## PF3D7_0323800 Uncharacterized protein in Plasmodium falciparum [O97306]

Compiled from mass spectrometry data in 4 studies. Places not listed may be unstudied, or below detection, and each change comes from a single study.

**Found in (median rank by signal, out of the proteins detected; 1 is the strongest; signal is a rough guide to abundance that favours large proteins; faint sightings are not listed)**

stage V gametocytes	rank 520 of 2300 (1 study)
gametocytes	rank 1700 of 4300 (1 study)
cultured cells	rank 1900 of 3800 (2 studies, 1700 to 2100)
asexual blood stage (Plasmodium falciparum with Homo sapiens)	rank 2800 of 5900 (1 study)

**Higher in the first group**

DPL deletion vs wild type, day 6 [Plasmodium falciparum IGP2 gametocytes in cultured human red blood cells]: 2.5x (n=4)
DPL deletion vs wild type, day 9 [Plasmodium falciparum IGP2 gametocytes in cultured human red blood cells]: 2.1x (n=4)

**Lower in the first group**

GID1 knockout vs wild type [Plasmodium falciparum parasites in cultured human red blood cells, whole cell lysate]: 1.8x (n=5)
GID2 knockout vs wild type [Plasmodium falciparum parasites in cultured human red blood cells, whole cell lysate]: 4.9x (n=5)
GD1 knockout vs wild type, day 5 [Plasmodium falciparum gametocytes in cultured human red blood cells]: 1.5x (n=5)